Title: Proteins in formalin-fixed paraffin-embedded human spleen tissue (rows 1–248 of 3230)

A thin section of formalin-fixed, paraffin-embedded human spleen from a surgical resection was digested with trypsin directly on the slide. The released peptides were identified by liquid chromatography–tandem mass spectrometry, so that they can be matched to the signals seen in MALDI imaging of neighbouring sections. The spleen filters blood through its red pulp and hosts lymphocytes in its white pulp, within a capsule and trabeculae that contain smooth muscle.

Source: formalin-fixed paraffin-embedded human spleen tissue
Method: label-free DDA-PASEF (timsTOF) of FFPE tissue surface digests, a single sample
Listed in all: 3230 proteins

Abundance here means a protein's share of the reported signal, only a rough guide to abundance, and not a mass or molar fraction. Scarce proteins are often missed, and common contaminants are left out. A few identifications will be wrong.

HBA1 (Hemoglobin subunit alpha); 9.6%
VIM (Vimentin); 4.7%
HBB (Hemoglobin subunit beta); 2.7%
H4C1 (Histone H4); 2.4%
FLNA (Filamin-A); 2.3%
MYH9 (Myosin-9); 2.2%
TLN1 (Talin-1); 1.3%
H1-5 (Histone H1.5); 1.2%
GAPDH (Glyceraldehyde-3-phosphate dehydrogenase); 1.2%
H1-2 (Histone H1.2); 1.1%
AHNAK (Neuroblast differentiation-associated protein AHNAK); 0.91%
HNRNPA2B1 (Heterogeneous nuclear ribonucleoproteins A2/B1); 0.87%
COL1A1 (Collagen alpha-1(I) chain); 0.83%
RPS8 (Small ribosomal subunit protein eS8); 0.81%
LMNA (Prelamin-A/C); 0.78%
ALB (Albumin); 0.76%
VCL (Vinculin); 0.74%
H1-4 (Histone H1.4); 0.69%
HNRNPM (Heterogeneous nuclear ribonucleoprotein M); 0.64%
MYH11 (Myosin-11); 0.61%
PFN1 (Profilin-1); 0.57%
FGA (Fibrinogen alpha chain); 0.54%
CALD1 (Caldesmon); 0.48%
HSPA8 (Heat shock cognate 71 kDa protein); 0.48%
MSN (Moesin); 0.47%
PDIA3 (Protein disulfide-isomerase A3); 0.46%
H1-3 (Histone H1.3); 0.45%
ENO1 (Alpha-enolase); 0.45%
COL1A2 (Collagen alpha-2(I) chain); 0.43%
TKT (Transketolase); 0.42%
HNRNPU (Heterogeneous nuclear ribonucleoprotein U); 0.4%
FGB (Fibrinogen beta chain); 0.39%
PPIA (Peptidyl-prolyl cis-trans isomerase A); 0.39%
HSPA5 (Endoplasmic reticulum chaperone BiP); 0.39%
TAGLN2 (Transgelin-2); 0.38%
ALDOA (Fructose-bisphosphate aldolase A); 0.36%
TPM4 (Tropomyosin alpha-4 chain); 0.35%
HNRNPK (Heterogeneous nuclear ribonucleoprotein K); 0.35%
PKM (Pyruvate kinase PKM); 0.34%
TPI1 (Triosephosphate isomerase); 0.34%
ACTN4 (Alpha-actinin-4); 0.33%
HNRNPA3 (Heterogeneous nuclear ribonucleoprotein A3); 0.31%
HNRNPAB (Heterogeneous nuclear ribonucleoprotein A/B); 0.3%
EEF1A1 (Elongation factor 1-alpha 1); 0.3%
TYMP (Thymidine phosphorylase); 0.29%
RPL23 (Large ribosomal subunit protein uL14); 0.28%
CFL1 (Cofilin-1); 0.28%
PLEC (Plectin); 0.28%
FLNB (Filamin-B); 0.28%
COL6A3 (Collagen alpha-3(VI) chain); 0.28%
FBP1 (Fructose-1,6-bisphosphatase 1); 0.27%
NONO (Non-POU domain-containing octamer-binding protein); 0.26%
GSTP1 (Glutathione S-transferase P); 0.25%
LCP1 (Plastin-2); 0.25%
HCLS1 (Hematopoietic lineage cell-specific protein); 0.25%
ANXA5 (Annexin A5); 0.25%
SPTAN1 (Spectrin alpha chain, non-erythrocytic 1); 0.24%
VCP (Transitional endoplasmic reticulum ATPase); 0.24%
UBC (Polyubiquitin-C); 0.24%
LASP1 (LIM and SH3 domain protein 1); 0.24%
CTSG (Cathepsin G); 0.23%
RPL13 (Large ribosomal subunit protein eL13); 0.22%
P4HB (Protein disulfide-isomerase); 0.22%
NCL (Nucleolin); 0.22%
CA1 (Carbonic anhydrase 1); 0.22%
HSP90B1 (Endoplasmin); 0.22%
HMGB1 (High mobility group protein B1); 0.21%
TAGLN (Transgelin); 0.21%
GSN (Gelsolin); 0.21%
ARHGDIA (Rho GDP-dissociation inhibitor 1); 0.2%
SPTBN1 (Spectrin beta chain, non-erythrocytic 1); 0.2%
EEF1A2 (Elongation factor 1-alpha 2); 0.2%
PDLIM1 (PDZ and LIM domain protein 1); 0.2%
YWHAZ (14-3-3 protein zeta/delta); 0.2%
MDC1 (Mediator of DNA damage checkpoint protein 1); 0.2%
THBS1 (Thrombospondin-1); 0.2%
RPL4 (Large ribosomal subunit protein uL4); 0.2%
MAP4 (Microtubule-associated protein 4); 0.19%
HP1BP3 (Heterochromatin protein 1-binding protein 3); 0.19%
PGK1 (Phosphoglycerate kinase 1); 0.19%
MATR3 (Matrin-3); 0.19%
SFPQ (Splicing factor, proline- and glutamine-rich); 0.18%
TNS1 (Tensin-1); 0.18%
ANXA2 (Annexin A2); 0.18%
ANXA1 (Annexin A1); 0.18%
CNDP2 (Cytosolic non-specific dipeptidase); 0.18%
PRDX1 (Peroxiredoxin-1); 0.17%
ARHGDIB (Rho GDP-dissociation inhibitor 2); 0.17%
UBA1 (Ubiquitin-like modifier-activating enzyme 1); 0.17%
PDLIM2 (PDZ and LIM domain protein 2); 0.17%
ILF3 (Interleukin enhancer-binding factor 3); 0.17%
ATXN3 (Ataxin-3); 0.16%
NES (Nestin); 0.16%
UTRN (Utrophin); 0.16%
MYLK (Myosin light chain kinase, smooth muscle); 0.16%
COL6A1 (Collagen alpha-1(VI) chain); 0.15%
ANXA6 (Annexin A6); 0.15%
NUMA1 (Nuclear mitotic apparatus protein 1); 0.15%
KHSRP (Far upstream element-binding protein 2); 0.15%
RPL8 (Large ribosomal subunit protein uL2); 0.15%
CAT (Catalase); 0.15%
COL3A1 (Collagen alpha-1(III) chain); 0.15%
H1-10 (Histone H1.10); 0.15%
S100A9 (Protein S100-A9); 0.14%
TMSB4X (Thymosin beta-4); 0.14%
VTN (Vitronectin); 0.14%
LPP (Lipoma-preferred partner); 0.14%
HSPB1 (Heat shock protein beta-1); 0.14%
RPSA (Small ribosomal subunit protein uS2); 0.14%
DDX17 (Probable ATP-dependent RNA helicase DDX17); 0.14%
CAP1 (Adenylyl cyclase-associated protein 1); 0.14%
GP1BA (Platelet glycoprotein Ib alpha chain); 0.13%
MECP2 (Methyl-CpG-binding protein 2); 0.13%
C3 (Complement C3); 0.13%
RPL21 (Large ribosomal subunit protein eL21); 0.13%
COL4A2 (Collagen alpha-2(IV) chain); 0.13%
HNRNPD (Heterogeneous nuclear ribonucleoprotein D0); 0.13%
LAP3 (Cytosol aminopeptidase); 0.13%
SERPINA1 (Alpha-1-antitrypsin); 0.13%
HNRNPC (Heterogeneous nuclear ribonucleoproteins C1/C2); 0.13%
CSRP1 (Cysteine and glycine-rich protein 1); 0.13%
COL14A1 (Collagen alpha-1(XIV) chain); 0.13%
TRIM28 (Transcription intermediary factor 1-beta); 0.13%
ZYX (Zyxin); 0.12%
SRRM2 (Serine/arginine repetitive matrix protein 2); 0.12%
HSP90AA1 (Heat shock protein HSP 90-alpha); 0.12%
DPF2 (Zinc finger protein ubi-d4); 0.12%
XRCC6 (X-ray repair cross-complementing protein 6); 0.12%
FTL (Ferritin light chain); 0.12%
LMNB1 (Lamin-B1); 0.12%
TUBA1B (Tubulin alpha-1B chain); 0.12%
MACROH2A1 (Core histone macro-H2A.1); 0.12%
CAVIN1 (Caveolae-associated protein 1); 0.12%
RPS19 (Small ribosomal subunit protein eS19); 0.12%
ANXA2P2 (Putative annexin A2-like protein); 0.12%
UBR5 (E3 ubiquitin-protein ligase UBR5); 0.12%
BASP1 (Brain acid soluble protein 1); 0.12%
FN1 (Fibronectin); 0.11%
PARP1 (Poly [ADP-ribose] polymerase 1); 0.11%
IL16 (Pro-interleukin-16); 0.11%
RPL6 (Large ribosomal subunit protein eL6); 0.11%
APOA1 (Apolipoprotein A-I); 0.11%
ACTN1 (Alpha-actinin-1); 0.11%
KCTD12 (BTB/POZ domain-containing protein KCTD12); 0.11%
HSPA1B (Heat shock 70 kDa protein 1B); 0.11%
MPO (Myeloperoxidase); 0.11%
RPL19 (Large ribosomal subunit protein eL19); 0.11%
HMOX1 (Heme oxygenase 1); 0.11%
IQGAP1 (Ras GTPase-activating-like protein IQGAP1); 0.1%
HNRNPA1 (Heterogeneous nuclear ribonucleoprotein A1); 0.1%
HSP90AB1 (Heat shock protein HSP 90-beta); 0.1%
LTF (Lactotransferrin); 0.1%
HNRNPL (Heterogeneous nuclear ribonucleoprotein L); 0.1%
EZR (Ezrin); 0.1%
BGN (Biglycan); 0.1%
PTBP1 (Polypyrimidine tract-binding protein 1); 0.1%
GPI (Glucose-6-phosphate isomerase); 0.1%
RPS3 (Small ribosomal subunit protein uS3); 0.1%
EEF2 (Elongation factor 2); 0.1%
LSP1 (Lymphocyte-specific protein 1); 0.1%
FUBP1 (Far upstream element-binding protein 1); 0.1%
HBD (Hemoglobin subunit delta); 0.099%
EMILIN1 (EMILIN-1); 0.099%
RPL23A (Large ribosomal subunit protein uL23); 0.099%
TUBA1C (Tubulin alpha-1C chain); 0.098%
TUBB (Tubulin beta chain); 0.098%
EPB41L2 (Band 4.1-like protein 2); 0.098%
FGG (Fibrinogen gamma chain); 0.098%
RPL3 (Large ribosomal subunit protein uL3); 0.097%
IFI16 (Gamma-interferon-inducible protein 16); 0.097%
KHDRBS1 (KH domain-containing, RNA-binding, signal transduction-associated protein 1); 0.096%
HMGA1 (High mobility group protein HMG-I/HMG-Y); 0.094%
ARPC1B (Actin-related protein 2/3 complex subunit 1B); 0.094%
TNC (Tenascin); 0.093%
SRSF2 (Serine/arginine-rich splicing factor 2); 0.092%
RPL7A (Large ribosomal subunit protein eL8); 0.092%
STIP1 (Stress-induced-phosphoprotein 1); 0.092%
WDR1 (WD repeat-containing protein 1); 0.091%
PALLD (Palladin); 0.09%
LMNB2 (Lamin-B2); 0.09%
RPL7 (Large ribosomal subunit protein uL30); 0.09%
MYO18A (Unconventional myosin-XVIIIa); 0.09%
HMGB2 (High mobility group protein B2); 0.089%
DPYSL2 (Dihydropyrimidinase-related protein 2); 0.089%
VASP (Vasodilator-stimulated phosphoprotein); 0.087%
ALYREF (THO complex subunit 4); 0.087%
HMGB1P1 (High mobility group protein B1-like 1); 0.086%
SAMHD1 (Deoxynucleoside triphosphate triphosphohydrolase SAMHD1); 0.086%
MARCKS (Myristoylated alanine-rich C-kinase substrate); 0.086%
PRKCSH (Glucosidase 2 subunit beta); 0.085%
SF3B2 (Splicing factor 3B subunit 2); 0.085%
ELAVL1 (ELAV-like protein 1); 0.085%
SORBS2 (Sorbin and SH3 domain-containing protein 2); 0.085%
SRSF1 (Serine/arginine-rich splicing factor 1); 0.085%
H1-0 (Histone H1.0); 0.084%
ITGB1 (Integrin beta-1); 0.084%
PDIA4 (Protein disulfide-isomerase A4); 0.084%
MYL6 (Myosin light polypeptide 6); 0.084%
YWHAE (14-3-3 protein epsilon); 0.082%
CAVIN2 (Caveolae-associated protein 2); 0.082%
HNRNPR (Heterogeneous nuclear ribonucleoprotein R); 0.082%
GANAB (Neutral alpha-glucosidase AB); 0.082%
XRCC5 (X-ray repair cross-complementing protein 5); 0.081%
RPL27A (Large ribosomal subunit protein uL15); 0.081%
WIPF1 (WAS/WASL-interacting protein family member 1); 0.08%
DPYSL3 (Dihydropyrimidinase-related protein 3); 0.08%
PPIB (Peptidyl-prolyl cis-trans isomerase B); 0.08%
PDIA6 (Protein disulfide-isomerase A6); 0.079%
WARS1 (Tryptophan--tRNA ligase, cytoplasmic); 0.079%
FAU (Ubiquitin-like FUBI-ribosomal protein eS30 fusion protein); 0.078%
CALR (Calreticulin); 0.078%
RPL29 (Large ribosomal subunit protein eL29); 0.078%
DBNL (Drebrin-like protein); 0.078%
CD74 (HLA class II histocompatibility antigen gamma chain); 0.077%
SEPTIN9 (Septin-9); 0.076%
CNN1 (Calponin-1); 0.076%
RPS14 (Small ribosomal subunit protein uS11); 0.076%
RPL31 (Large ribosomal subunit protein eL31); 0.074%
RPL5 (Large ribosomal subunit protein uL18); 0.074%
ATP5F1A (ATP synthase F(1) complex subunit alpha, mitochondrial); 0.074%
RPLP2 (Large ribosomal subunit protein P2); 0.074%
PLIN3 (Perilipin-3); 0.074%
MYH10 (Myosin-10); 0.074%
PEBP1 (Phosphatidylethanolamine-binding protein 1); 0.073%
RBM14 (RNA-binding protein 14); 0.073%
IGHG1 (Immunoglobulin heavy constant gamma 1); 0.072%
PABPC1 (Polyadenylate-binding protein 1); 0.071%
COL6A2 (Collagen alpha-2(VI) chain); 0.071%
RRBP1 (Ribosome-binding protein 1); 0.071%
EIF4H (Eukaryotic translation initiation factor 4H); 0.071%
PTPRC (Receptor-type tyrosine-protein phosphatase C); 0.07%
PTPN6 (Tyrosine-protein phosphatase non-receptor type 6); 0.07%
RPL27 (Large ribosomal subunit protein eL27); 0.068%
ATP5F1B (ATP synthase F(1) complex subunit beta, mitochondrial); 0.066%
H2AC25 (Histone H2A type 3); 0.065%
NPM1 (Nucleophosmin); 0.065%
STX7 (Syntaxin-7); 0.064%
PSME1 (Proteasome activator complex subunit 1); 0.064%
CAST (Calpastatin); 0.064%
PDLIM5 (PDZ and LIM domain protein 5); 0.064%
HCFC1 (Host cell factor 1); 0.064%
RPS16 (Small ribosomal subunit protein uS9); 0.063%
CAPZA1 (F-actin-capping protein subunit alpha-1); 0.062%
DYNC1H1 (Cytoplasmic dynein 1 heavy chain 1); 0.062%
PGAM1 (Phosphoglycerate mutase 1); 0.061%
RPS3A (Small ribosomal subunit protein eS1); 0.061%
SF3A1 (Splicing factor 3A subunit 1); 0.061%
PDLIM7 (PDZ and LIM domain protein 7); 0.06%

Hemoglobin chains lead the list, and fibrinogen and albumin are also present, as expected for an organ that holds a large volume of blood. Cytoskeletal proteins abundant in leukocytes and platelets are prominent, including vimentin, filamin-A, myosin-9, talin-1, moesin and transgelin-2. Smooth muscle myosin-11 and caldesmon likely come from the capsule, trabeculae and vessel walls.